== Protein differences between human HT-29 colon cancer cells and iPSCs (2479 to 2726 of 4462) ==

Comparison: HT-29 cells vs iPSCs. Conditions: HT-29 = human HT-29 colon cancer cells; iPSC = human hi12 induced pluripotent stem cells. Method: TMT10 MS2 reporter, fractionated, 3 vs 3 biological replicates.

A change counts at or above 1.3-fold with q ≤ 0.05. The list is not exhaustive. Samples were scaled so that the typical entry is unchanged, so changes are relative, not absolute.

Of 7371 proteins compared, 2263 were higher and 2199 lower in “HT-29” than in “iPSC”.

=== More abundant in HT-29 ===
{"gene name": "MAN2C1", "description": "Alpha-mannosidase 2C1", "factor": "1.8-fold"}
{"gene name": "CIAO3", "description": "Cytosolic iron-sulfur assembly component 3", "factor": "1.8-fold"}
{"gene name": "USP40", "description": "Ubiquitin carboxyl-terminal hydrolase 40", "factor": "1.8-fold"}
{"gene name": "NUB1", "description": "NEDD8 ultimate buster 1", "factor": "1.8-fold"}
{"gene name": "FAR2", "description": "Fatty acyl-CoA reductase 2", "factor": "1.8-fold"}
{"gene name": "LYPLA1", "description": "Acyl-protein thioesterase 1", "factor": "1.8-fold"}
{"gene name": "KMT2C", "description": "Histone-lysine N-methyltransferase 2C", "factor": "1.8-fold"}
{"gene name": "PTPN11", "description": "Tyrosine-protein phosphatase non-receptor type 11", "factor": "1.8-fold"}
{"gene name": "EMC6", "description": "ER membrane protein complex subunit 6", "factor": "1.8-fold"}
{"gene name": "SRC", "description": "Proto-oncogene tyrosine-protein kinase Src", "factor": "1.8-fold"}
{"gene name": "RHEB", "description": "GTP-binding protein Rheb", "factor": "1.8-fold"}
{"gene name": "QSOX2", "description": "Sulfhydryl oxidase 2", "factor": "1.8-fold"}
{"gene name": "KIF21A", "description": "Kinesin-like protein KIF21A", "factor": "1.8-fold"}
{"gene name": "TKFC", "description": "Triokinase/FMN cyclase", "factor": "1.8-fold"}
{"gene name": "ANTXR2", "description": "Anthrax toxin receptor 2", "factor": "1.8-fold"}
{"gene name": "TRAM1", "description": "Translocating chain-associated membrane protein 1", "factor": "1.8-fold"}
{"gene name": "PHF10", "description": "PHD finger protein 10", "factor": "1.8-fold"}
{"gene name": "KIF13A", "description": "Kinesin-like protein KIF13A", "factor": "1.8-fold"}
{"gene name": "UBE2V1", "description": "Ubiquitin-conjugating enzyme E2 variant 1", "factor": "1.8-fold"}
{"gene name": "ACOT13", "description": "Acyl-coenzyme A thioesterase 13", "factor": "1.8-fold"}
{"gene name": "RBM23", "description": "Probable RNA-binding protein 23", "factor": "1.8-fold"}
{"gene name": "AP1AR", "description": "AP-1 complex-associated regulatory protein", "factor": "1.8-fold"}
{"gene name": "TMEM63B", "description": "Mechanosensitive cation channel TMEM63B", "factor": "1.8-fold"}
{"gene name": "TOR1AIP1", "description": "Torsin-1A-interacting protein 1", "factor": "1.8-fold"}
{"gene name": "CUL5", "description": "Cullin-5", "factor": "1.8-fold"}
{"gene name": "THEM6", "description": "Protein THEM6", "factor": "1.8-fold"}
{"gene name": "CSTF2", "description": "Cleavage stimulation factor subunit 2", "factor": "1.8-fold"}
{"gene name": "PEX6", "description": "Peroxisomal ATPase PEX6", "factor": "1.8-fold"}
{"gene name": "RUNDC1", "description": "RUN domain-containing protein 1", "factor": "1.8-fold"}
{"gene name": "PIK3AP1", "description": "Phosphoinositide 3-kinase adapter protein 1", "factor": "1.8-fold"}
{"gene name": "TPP1", "description": "Tripeptidyl-peptidase 1", "factor": "1.8-fold"}
{"gene name": "NSD2", "description": "Histone-lysine N-methyltransferase NSD2", "factor": "1.8-fold"}
{"gene name": "MTG2", "description": "Mitochondrial ribosome-associated GTPase 2", "factor": "1.8-fold"}
{"gene name": "PPP1R13B", "description": "Apoptosis-stimulating of p53 protein 1", "factor": "1.8-fold"}
{"gene name": "SDF2L1", "description": "Stromal cell-derived factor 2-like protein 1", "factor": "1.8-fold"}
{"gene name": "MRPL30", "description": "Large ribosomal subunit protein uL30m", "factor": "1.8-fold"}
{"gene name": "APIP", "description": "Methylthioribulose-1-phosphate dehydratase", "factor": "1.8-fold"}
{"gene name": "FOXP4", "description": "Forkhead box protein P4", "factor": "1.8-fold"}
{"gene name": "WASF2", "description": "Actin-binding protein WASF2", "factor": "1.8-fold"}
{"gene name": "DENND4C", "description": "DENN domain-containing protein 4C", "factor": "1.8-fold"}
{"gene name": "UGT8", "description": "2-hydroxyacylsphingosine 1-beta-galactosyltransferase", "factor": "1.8-fold"}
{"gene name": "PRKRIP1", "description": "PRKR-interacting protein 1", "factor": "1.7-fold"}
{"gene name": "SCYL2", "description": "SCY1-like protein 2", "factor": "1.7-fold"}
{"gene name": "RAB1A", "description": "Ras-related protein Rab-1A", "factor": "1.7-fold"}
{"gene name": "DNM2", "description": "Dynamin-2", "factor": "1.7-fold"}
{"gene name": "RAB27A", "description": "Ras-related protein Rab-27A", "factor": "1.7-fold"}
{"gene name": "IDH3G", "description": "Isocitrate dehydrogenase [NAD] subunit gamma, mitochondrial", "factor": "1.7-fold"}
{"gene name": "NEK7", "description": "Serine/threonine-protein kinase Nek7", "factor": "1.7-fold"}
{"gene name": "SNX3", "description": "Sorting nexin-3", "factor": "1.7-fold"}
{"gene name": "HLA-A", "description": "HLA class I histocompatibility antigen, A alpha chain", "factor": "1.7-fold"}
{"gene name": "H2BC11", "description": "Histone H2B type 1-J", "factor": "1.7-fold"}
{"gene name": "ISY1", "description": "Pre-mRNA-splicing factor ISY1 homolog", "factor": "1.7-fold"}
{"gene name": "IMPA1", "description": "Inositol monophosphatase 1", "factor": "1.7-fold"}
{"gene name": "TP53I11", "description": "Tumor protein p53-inducible protein 11", "factor": "1.7-fold"}
{"gene name": "COPG1", "description": "Coatomer subunit gamma-1", "factor": "1.7-fold"}
{"gene name": "LATS1", "description": "Serine/threonine-protein kinase LATS1", "factor": "1.7-fold"}
{"gene name": "MED25", "description": "Mediator of RNA polymerase II transcription subunit 25", "factor": "1.7-fold"}
{"gene name": "KBTBD11", "description": "Kelch repeat and BTB domain-containing protein 11", "factor": "1.7-fold"}
{"gene name": "LUC7L2", "description": "Putative RNA-binding protein Luc7-like 2", "factor": "1.7-fold"}
{"gene name": "TBL1XR1", "description": "F-box-like/WD repeat-containing protein TBL1XR1", "factor": "1.7-fold"}
{"gene name": "SNTB1", "description": "Beta-1-syntrophin", "factor": "1.7-fold"}
{"gene name": "GOLT1B", "description": "Vesicle transport protein GOT1B", "factor": "1.7-fold"}
{"gene name": "SETD1B", "description": "Histone-lysine N-methyltransferase SETD1B", "factor": "1.7-fold"}
{"gene name": "CLPTM1L", "description": "Lipid scramblase CLPTM1L", "factor": "1.7-fold"}
{"gene name": "CCDC22", "description": "Coiled-coil domain-containing protein 22", "factor": "1.7-fold"}
{"gene name": "CLINT1", "description": "Clathrin interactor 1", "factor": "1.7-fold"}
{"gene name": "PPP4R3B", "description": "Serine/threonine-protein phosphatase 4 regulatory subunit 3B", "factor": "1.7-fold"}
{"gene name": "CHM", "description": "Rab proteins geranylgeranyltransferase component A 1", "factor": "1.7-fold"}
{"gene name": "RBM3", "description": "RNA-binding protein 3", "factor": "1.7-fold"}
{"gene name": "APPL2", "description": "DCC-interacting protein 13-beta", "factor": "1.7-fold"}
{"gene name": "SPATS2", "description": "Spermatogenesis-associated serine-rich protein 2", "factor": "1.7-fold"}
{"gene name": "FHL2", "description": "Four and a half LIM domains protein 2", "factor": "1.7-fold"}
{"gene name": "ANP32A", "description": "Acidic leucine-rich nuclear phosphoprotein 32 family member A", "factor": "1.7-fold"}
{"gene name": "MDH2", "description": "Malate dehydrogenase, mitochondrial", "factor": "1.7-fold"}
{"gene name": "H1-10", "description": "Histone H1.10", "factor": "1.7-fold"}
{"gene name": "PARP14", "description": "Protein mono-ADP-ribosyltransferase PARP14", "factor": "1.7-fold"}
{"gene name": "POP4", "description": "Ribonuclease P protein subunit p29", "factor": "1.7-fold"}
{"gene name": "ZNFX1", "description": "NFX1-type zinc finger-containing protein 1", "factor": "1.7-fold"}
{"gene name": "TJP2", "description": "Tight junction protein 2", "factor": "1.7-fold"}
{"gene name": "HMGCL", "description": "Hydroxymethylglutaryl-CoA lyase, mitochondrial", "factor": "1.7-fold"}
{"gene name": "GRPEL1", "description": "GrpE protein homolog 1, mitochondrial", "factor": "1.7-fold"}
{"gene name": "CDC42BPA", "description": "Serine/threonine-protein kinase MRCK alpha", "factor": "1.7-fold"}
{"gene name": "UBIAD1", "description": "UbiA prenyltransferase domain-containing protein 1", "factor": "1.7-fold"}
{"gene name": "ATPAF1", "description": "ATP synthase mitochondrial F1 complex assembly factor 1", "factor": "1.7-fold"}
{"gene name": "GGPS1", "description": "Geranylgeranyl pyrophosphate synthase", "factor": "1.7-fold"}
{"gene name": "EML4", "description": "Echinoderm microtubule-associated protein-like 4", "factor": "1.7-fold"}
{"gene name": "TBC1D10B", "description": "TBC1 domain family member 10B", "factor": "1.7-fold"}
{"gene name": "ZBTB33", "description": "Transcriptional regulator Kaiso", "factor": "1.7-fold"}
{"gene name": "SLC25A24", "description": "Mitochondrial adenyl nucleotide antiporter SLC25A24", "factor": "1.7-fold"}
{"gene name": "POLR1G", "description": "DNA-directed RNA polymerase I subunit RPA34", "factor": "1.7-fold"}
{"gene name": "SCARB2", "description": "Lysosome membrane protein 2", "factor": "1.7-fold"}
{"gene name": "LNX2", "description": "Ligand of Numb protein X 2", "factor": "1.7-fold"}
{"gene name": "STAG1", "description": "Cohesin subunit SA-1", "factor": "1.7-fold"}
{"gene name": "DNAJA4", "description": "DnaJ homolog subfamily A member 4", "factor": "1.7-fold"}
{"gene name": "RXRA/RXRG", "description": "Retinoic acid receptor RXR-alpha", "factor": "1.7-fold"}
{"gene name": "ITCH", "description": "E3 ubiquitin-protein ligase Itchy homolog", "factor": "1.7-fold"}
{"gene name": "BCL2L1", "description": "Bcl-2-like protein 1", "factor": "1.7-fold"}
{"gene name": "A0A1P0AZG4", "description": "", "factor": "1.7-fold"}
{"gene name": "STIP1", "description": "Stress-induced-phosphoprotein 1", "factor": "1.7-fold"}
{"gene name": "RABEP2", "description": "Rab GTPase-binding effector protein 2", "factor": "1.7-fold"}
{"gene name": "DCAF6", "description": "DDB1- and CUL4-associated factor 6", "factor": "1.7-fold"}
{"gene name": "DPY19L1", "description": "Dpy-19 like C-mannosyltransferase 1", "factor": "1.7-fold"}
{"gene name": "CSNK1G1/CSNK1G3", "description": "Casein kinase I isoform gamma-1", "factor": "1.7-fold"}
{"gene name": "ABHD10", "description": "Palmitoyl-protein thioesterase ABHD10, mitochondrial", "factor": "1.7-fold"}
{"gene name": "CDCA7", "description": "Cell division cycle-associated protein 7", "factor": "1.7-fold"}
{"gene name": "NUDCD2", "description": "NudC domain-containing protein 2", "factor": "1.7-fold"}
{"gene name": "VAMP3", "description": "Vesicle-associated membrane protein 3", "factor": "1.7-fold"}
{"gene name": "PARVA", "description": "Alpha-parvin", "factor": "1.7-fold"}
{"gene name": "STXBP2", "description": "Syntaxin-binding protein 2", "factor": "1.7-fold"}
{"gene name": "KIF23", "description": "Kinesin-like protein KIF23", "factor": "1.7-fold"}
{"gene name": "NCOR1", "description": "Nuclear receptor corepressor 1", "factor": "1.7-fold"}
{"gene name": "PSMD9", "description": "26S proteasome non-ATPase regulatory subunit 9", "factor": "1.7-fold"}
{"gene name": "MAP2K1", "description": "Dual specificity mitogen-activated protein kinase kinase 1", "factor": "1.7-fold"}
{"gene name": "ACOX1", "description": "Peroxisomal acyl-coenzyme A oxidase 1", "factor": "1.7-fold"}
{"gene name": "SLC12A9", "description": "Solute carrier family 12 member 9", "factor": "1.7-fold"}
{"gene name": "LIN9", "description": "Protein lin-9 homolog", "factor": "1.7-fold"}
{"gene name": "LPIN2", "description": "Phosphatidate phosphatase LPIN2", "factor": "1.7-fold"}
{"gene name": "CLTCL1", "description": "Clathrin heavy chain 2", "factor": "1.7-fold"}
{"gene name": "ATAD3B", "description": "ATPase family AAA domain-containing protein 3B", "factor": "1.7-fold"}
{"gene name": "ADAT1", "description": "tRNA-specific adenosine deaminase 1", "factor": "1.7-fold"}
{"gene name": "HOOK1", "description": "Protein Hook homolog 1", "factor": "1.7-fold"}
{"gene name": "UBE2M", "description": "NEDD8-conjugating enzyme Ubc12", "factor": "1.7-fold"}
{"gene name": "BCCIP", "description": "BRCA2 and CDKN1A-interacting protein", "factor": "1.7-fold"}
{"gene name": "JAGN1", "description": "Protein jagunal homolog 1", "factor": "1.7-fold"}

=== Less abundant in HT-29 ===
{"symbol": "METTL18", "protein name": "Histidine protein methyltransferase 1 homolog", "factor": "1.7-fold"}
{"symbol": "METTL14", "protein name": "N(6)-adenosine-methyltransferase non-catalytic subunit METTL14", "factor": "1.7-fold"}
{"symbol": "ATG13", "protein name": "Autophagy-related protein 13", "factor": "1.7-fold"}
{"symbol": "NT5DC3", "protein name": "5'-nucleotidase domain-containing protein 3", "factor": "1.7-fold"}
{"symbol": "ZKSCAN8", "protein name": "Zinc finger protein with KRAB and SCAN domains 8", "factor": "1.7-fold"}
{"symbol": "PBX1/PBX3", "protein name": "Pre-B-cell leukemia transcription factor 1", "factor": "1.7-fold"}
{"symbol": "COX15", "protein name": "Heme A synthase COX15", "factor": "1.7-fold"}
{"symbol": "CCDC80", "protein name": "Coiled-coil domain-containing protein 80", "factor": "1.7-fold"}
{"symbol": "APBB1", "protein name": "Amyloid beta precursor protein binding family B member 1", "factor": "1.7-fold"}
{"symbol": "ZNF639", "protein name": "Zinc finger protein 639", "factor": "1.7-fold"}
{"symbol": "CYB5B", "protein name": "Cytochrome b5 type B", "factor": "1.7-fold"}
{"symbol": "PRMT5", "protein name": "Protein arginine N-methyltransferase 5", "factor": "1.7-fold"}
{"symbol": "GRPEL2", "protein name": "GrpE protein homolog 2, mitochondrial", "factor": "1.7-fold"}
{"symbol": "DPF1", "protein name": "Zinc finger protein neuro-d4", "factor": "1.7-fold"}
{"symbol": "MIOS", "protein name": "GATOR2 complex protein MIOS", "factor": "1.7-fold"}
{"symbol": "VGF", "protein name": "Neurosecretory protein VGF", "factor": "1.7-fold"}
{"symbol": "SLC25A4", "protein name": "ADP/ATP translocase 1", "factor": "1.7-fold"}
{"symbol": "MCM5", "protein name": "DNA replication licensing factor MCM5", "factor": "1.7-fold"}
{"symbol": "ZC3H7B", "protein name": "Zinc finger CCCH domain-containing protein 7B", "factor": "1.7-fold"}
{"symbol": "CPSF4", "protein name": "Cleavage and polyadenylation specificity factor subunit 4", "factor": "1.7-fold"}
{"symbol": "SEC63", "protein name": "Translocation protein SEC63 homolog", "factor": "1.7-fold"}
{"symbol": "MINPP1", "protein name": "Multiple inositol polyphosphate phosphatase 1", "factor": "1.7-fold"}
{"symbol": "NDEL1", "protein name": "Nuclear distribution protein nudE-like 1", "factor": "1.7-fold"}
{"symbol": "ANGEL2", "protein name": "Protein angel homolog 2", "factor": "1.7-fold"}
{"symbol": "CLSTN3", "protein name": "Calsyntenin-3", "factor": "1.7-fold"}
{"symbol": "EXOG", "protein name": "Nuclease EXOG, mitochondrial", "factor": "1.7-fold"}
{"symbol": "STRIP1", "protein name": "Striatin-interacting protein 1", "factor": "1.7-fold"}
{"symbol": "RASA2", "protein name": "Ras GTPase-activating protein 2", "factor": "1.7-fold"}
{"symbol": "BRD1", "protein name": "Bromodomain-containing protein 1", "factor": "1.7-fold"}
{"symbol": "ZER1", "protein name": "Protein zer-1 homolog", "factor": "1.7-fold"}
{"symbol": "SS18", "protein name": "Protein SSXT", "factor": "1.7-fold"}
{"symbol": "ELMO2", "protein name": "Engulfment and cell motility protein 2", "factor": "1.7-fold"}
{"symbol": "TRMT1", "protein name": "tRNA (guanine(26)-N(2))-dimethyltransferase", "factor": "1.7-fold"}
{"symbol": "SERINC1", "protein name": "Serine incorporator 1", "factor": "1.7-fold"}
{"symbol": "CLASP2", "protein name": "CLIP-associating protein 2", "factor": "1.7-fold"}
{"symbol": "APP", "protein name": "Amyloid-beta precursor protein", "factor": "1.7-fold"}
{"symbol": "USO1", "protein name": "General vesicular transport factor p115", "factor": "1.7-fold"}
{"symbol": "BRIP1", "protein name": "Fanconi anemia group J protein", "factor": "1.7-fold"}
{"symbol": "PLSCR3", "protein name": "Phospholipid scramblase 3", "factor": "1.7-fold"}
{"symbol": "MTX1", "protein name": "Metaxin-1", "factor": "1.7-fold"}
{"symbol": "CGGBP1", "protein name": "CGG triplet repeat-binding protein 1", "factor": "1.7-fold"}
{"symbol": "DTWD1", "protein name": "tRNA-uridine aminocarboxypropyltransferase 1", "factor": "1.7-fold"}
{"symbol": "TRIM27", "protein name": "Zinc finger protein RFP", "factor": "1.7-fold"}
{"symbol": "CTBP2", "protein name": "C-terminal-binding protein 2", "factor": "1.7-fold"}
{"symbol": "NRBF2", "protein name": "Nuclear receptor-binding factor 2", "factor": "1.7-fold"}
{"symbol": "NFU1", "protein name": "NFU1 iron-sulfur cluster scaffold homolog, mitochondrial", "factor": "1.7-fold"}
{"symbol": "XRCC5", "protein name": "X-ray repair cross-complementing protein 5", "factor": "1.7-fold"}
{"symbol": "NDST1", "protein name": "Bifunctional heparan sulfate N-deacetylase/N-sulfotransferase 1", "factor": "1.7-fold"}
{"symbol": "SRSF7", "protein name": "Serine/arginine-rich splicing factor 7", "factor": "1.7-fold"}
{"symbol": "YTHDF2", "protein name": "YTH domain-containing family protein 2", "factor": "1.7-fold"}
{"symbol": "SIPA1L1", "protein name": "Signal-induced proliferation-associated 1-like protein 1", "factor": "1.7-fold"}
{"symbol": "BCL2L12", "protein name": "Bcl-2-like protein 12", "factor": "1.7-fold"}
{"symbol": "TRIM2", "protein name": "Tripartite motif-containing protein 2", "factor": "1.7-fold"}
{"symbol": "COX7B", "protein name": "Cytochrome c oxidase subunit 7B, mitochondrial", "factor": "1.7-fold"}
{"symbol": "TTC5", "protein name": "Tetratricopeptide repeat protein 5", "factor": "1.7-fold"}
{"symbol": "EIF3M", "protein name": "Eukaryotic translation initiation factor 3 subunit M", "factor": "1.7-fold"}
{"symbol": "FOXO1", "protein name": "Forkhead box protein O1", "factor": "1.7-fold"}
{"symbol": "PJA2", "protein name": "E3 ubiquitin-protein ligase Praja-2", "factor": "1.7-fold"}
{"symbol": "ZNF260", "protein name": "Zinc finger protein 260", "factor": "1.7-fold"}
{"symbol": "IQSEC1", "protein name": "IQ motif and SEC7 domain-containing protein 1", "factor": "1.7-fold"}
{"symbol": "ARHGEF19", "protein name": "Rho guanine nucleotide exchange factor 19", "factor": "1.7-fold"}
{"symbol": "TTF1", "protein name": "Transcription termination factor 1", "factor": "1.7-fold"}
{"symbol": "SREBF2", "protein name": "Sterol regulatory element-binding protein 2", "factor": "1.7-fold"}
{"symbol": "CCDC71", "protein name": "Coiled-coil domain-containing protein 71", "factor": "1.7-fold"}
{"symbol": "DNAL1", "protein name": "Dynein axonemal light chain 1", "factor": "1.7-fold"}
{"symbol": "PBXIP1", "protein name": "Pre-B-cell leukemia transcription factor-interacting protein 1", "factor": "1.7-fold"}
{"symbol": "DMXL1", "protein name": "DmX-like protein 1", "factor": "1.7-fold"}
{"symbol": "TMEM230", "protein name": "Transmembrane protein 230", "factor": "1.7-fold"}
{"symbol": "PDCD2", "protein name": "Programmed cell death protein 2", "factor": "1.7-fold"}
{"symbol": "TBC1D13", "protein name": "TBC1 domain family member 13", "factor": "1.7-fold"}
{"symbol": "DGKA", "protein name": "Diacylglycerol kinase alpha", "factor": "1.7-fold"}
{"symbol": "TYW5", "protein name": "tRNA wybutosine-synthesizing protein 5", "factor": "1.7-fold"}
{"symbol": "LACTB", "protein name": "Serine beta-lactamase-like protein LACTB, mitochondrial", "factor": "1.7-fold"}
{"symbol": "CTPS2", "protein name": "CTP synthase 2", "factor": "1.7-fold"}
{"symbol": "RPL13A", "protein name": "Large ribosomal subunit protein uL13", "factor": "1.7-fold"}
{"symbol": "MED31", "protein name": "Mediator of RNA polymerase II transcription subunit 31", "factor": "1.7-fold"}
{"symbol": "ACAD11", "protein name": "Acyl-CoA dehydrogenase family member 11", "factor": "1.7-fold"}
{"symbol": "ACOT9", "protein name": "Acyl-coenzyme A thioesterase 9, mitochondrial", "factor": "1.7-fold"}
{"symbol": "GLUL", "protein name": "Glutamine synthetase", "factor": "1.7-fold"}
{"symbol": "TTC21B", "protein name": "Tetratricopeptide repeat protein 21B", "factor": "1.7-fold"}
{"symbol": "EXOSC5", "protein name": "Exosome complex component RRP46", "factor": "1.7-fold"}
{"symbol": "SAV1", "protein name": "Protein salvador homolog 1", "factor": "1.7-fold"}
{"symbol": "OCIAD1", "protein name": "OCIA domain-containing protein 1", "factor": "1.7-fold"}
{"symbol": "SLC3A2", "protein name": "Amino acid transporter heavy chain SLC3A2", "factor": "1.7-fold"}
{"symbol": "NAA20", "protein name": "N-alpha-acetyltransferase 20", "factor": "1.7-fold"}
{"symbol": "MAPK7", "protein name": "Mitogen-activated protein kinase 7", "factor": "1.7-fold"}
{"symbol": "ELAVL1", "protein name": "ELAV-like protein 1", "factor": "1.7-fold"}
{"symbol": "ATP6V0C", "protein name": "V-type proton ATPase 16 kDa proteolipid subunit c", "factor": "1.7-fold"}
{"symbol": "NUCB1", "protein name": "Nucleobindin-1", "factor": "1.7-fold"}
{"symbol": "CRLF3", "protein name": "Cytokine receptor-like factor 3", "factor": "1.7-fold"}
{"symbol": "BTBD10", "protein name": "BTB/POZ domain-containing protein 10", "factor": "1.7-fold"}
{"symbol": "ARAP1", "protein name": "Arf-GAP with Rho-GAP domain, ANK repeat and PH domain-containing protein 1", "factor": "1.7-fold"}
{"symbol": "USP19", "protein name": "Ubiquitin carboxyl-terminal hydrolase", "factor": "1.7-fold"}
{"symbol": "UTP20", "protein name": "Small subunit processome component 20 homolog", "factor": "1.7-fold"}
{"symbol": "KHDC4", "protein name": "KH homology domain-containing protein 4", "factor": "1.7-fold"}
{"symbol": "METTL9", "protein name": "Protein-L-histidine N-pros-methyltransferase", "factor": "1.7-fold"}
{"symbol": "TPBG", "protein name": "Trophoblast glycoprotein", "factor": "1.7-fold"}
{"symbol": "NUP93", "protein name": "Nuclear pore complex protein Nup93", "factor": "1.7-fold"}
{"symbol": "RBM4", "protein name": "RNA-binding protein 4", "factor": "1.7-fold"}
{"symbol": "MTERF4", "protein name": "Transcription termination factor 4, mitochondrial", "factor": "1.7-fold"}
{"symbol": "CARHSP1", "protein name": "Calcium-regulated heat-stable protein 1", "factor": "1.7-fold"}
{"symbol": "TRMT1L", "protein name": "tRNA (guanine(27)-N(2))-dimethyltransferase", "factor": "1.7-fold"}
{"symbol": "CDC23", "protein name": "Cell division cycle protein 23 homolog", "factor": "1.7-fold"}
{"symbol": "HOOK2", "protein name": "Protein Hook homolog 2", "factor": "1.7-fold"}
{"symbol": "NCDN", "protein name": "Neurochondrin", "factor": "1.7-fold"}
{"symbol": "MCM6", "protein name": "DNA replication licensing factor MCM6", "factor": "1.7-fold"}
{"symbol": "SMARCE1", "protein name": "SWI/SNF-related matrix-associated actin-dependent regulator of chromatin subfamily E member 1", "factor": "1.7-fold"}
{"symbol": "CCDC14", "protein name": "Coiled-coil domain-containing protein 14", "factor": "1.7-fold"}
{"symbol": "FBXO5", "protein name": "F-box only protein 5", "factor": "1.7-fold"}
{"symbol": "MLST8", "protein name": "Target of rapamycin complex subunit LST8", "factor": "1.7-fold"}
{"symbol": "STX2", "protein name": "Syntaxin-2", "factor": "1.7-fold"}
{"symbol": "SAMD4B", "protein name": "Protein Smaug homolog 2", "factor": "1.7-fold"}
{"symbol": "PLOD1", "protein name": "Procollagen-lysine,2-oxoglutarate 5-dioxygenase 1", "factor": "1.7-fold"}
{"symbol": "MBLAC2", "protein name": "Acyl-coenzyme A thioesterase MBLAC2", "factor": "1.7-fold"}
{"symbol": "TCF3", "protein name": "Transcription factor E2-alpha", "factor": "1.7-fold"}
{"symbol": "UBFD1", "protein name": "Ubiquitin domain-containing protein UBFD1", "factor": "1.7-fold"}
{"symbol": "ING5", "protein name": "Inhibitor of growth protein 5", "factor": "1.7-fold"}
{"symbol": "TANGO6", "protein name": "Transport and Golgi organization protein 6 homolog", "factor": "1.7-fold"}
{"symbol": "ZBED1", "protein name": "E3 SUMO-protein ligase ZBED1", "factor": "1.7-fold"}
{"symbol": "BSG", "protein name": "Basigin", "factor": "1.7-fold"}
{"symbol": "IFT56", "protein name": "Intraflagellar transport protein 56", "factor": "1.7-fold"}
{"symbol": "POLA1", "protein name": "DNA polymerase alpha catalytic subunit", "factor": "1.7-fold"}
{"symbol": "OSGEP", "protein name": "tRNA N6-adenosine threonylcarbamoyltransferase", "factor": "1.7-fold"}
{"symbol": "TUBB", "protein name": "Tubulin beta chain", "factor": "1.7-fold"}